## Small molecules identified in feces of zoo-housed mandrills (Mandrillus sphinx)

Fresh feces from mandrills at a zoological center were suspended in anaerobic buffered saline with glycerol and analysed by untargeted LC–MS/MS. Names come from matching fragment spectra to reference libraries and cover only a small part of the fecal chemistry. Mandrills are omnivorous Old World monkeys eating mostly fruit and plants.

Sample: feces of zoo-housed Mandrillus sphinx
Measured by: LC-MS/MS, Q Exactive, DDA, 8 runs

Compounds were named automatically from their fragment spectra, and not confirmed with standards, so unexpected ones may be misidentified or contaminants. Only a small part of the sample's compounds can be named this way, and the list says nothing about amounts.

compound	runs_found_in
12-Ketolithocholic acid	8/8
Citrulline	8/8
Enterolactone	8/8
Glutamic acid	8/8
Lithocholic acid	8/8
Loliolide	8/8
Pantothenic acid	8/8
N-Acetylglutamic acid	7/8
Thr-Phe	7/8
Tetrahydroharman-3-carboxylic acid	6/8
N,N'-Diacetylcadaverine	5/8
1,4a-Dimethyl-9-oxo-7-propan-2-yl-3,4,10,10a-tetrahydro-2H-phenanthrene-1-carboxylic acid	4/8
Aspartic acid	4/8
Tyrosyl-proline	4/8
FMN	3/8
Glycocholic acid	3/8
Phenylacetylglutamine	3/8
Tyrosine	3/8
Arginine	2/8
Methionine sulfoxide	2/8
N1-Acetylspermidine	2/8
N8-Acetylspermidine	2/8
Phenylacetylglutamic acid	2/8
Taurolithocholic acid	2/8

Secondary bile acids made by gut bacteria, including lithocholic, 12-ketolithocholic and taurolithocholic acid, occur together with microbial amine products such as N,N'-diacetylcadaverine and acetylated spermidines. An oxidised abietane resin acid and enterolactone point to plant material in the diet.